## Equus caballus CAPN2, Calpain-2 catalytic subunit

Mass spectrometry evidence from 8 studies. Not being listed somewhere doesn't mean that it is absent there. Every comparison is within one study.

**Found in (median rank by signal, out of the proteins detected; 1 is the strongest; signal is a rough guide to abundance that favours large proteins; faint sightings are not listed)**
• myofibroblasts — #150 of 3200 (1 study)
• common digital extensor tendon — #460 of 3800 (1 study)
• superficial digital flexor tendon — #510 of 4600 (1 study)
• deep digital flexor tendon — #560 of 3900 (1 study)
• left atrium — #570 of 3100 (3 studies, 480 to 1000)
• synovial fluid — #320 of 670 (1 study)
• articular cartilage — #680 of 3000 (1 study)
• right atrium — #840 of 3900 (2 studies, 710 to 960)
• left ventricle — #860 of 3600 (2 studies, 640 to 1100)
• right ventricle — #1000 of 4600 (1 study)
• endometrium — #1400 of 2000 (1 study)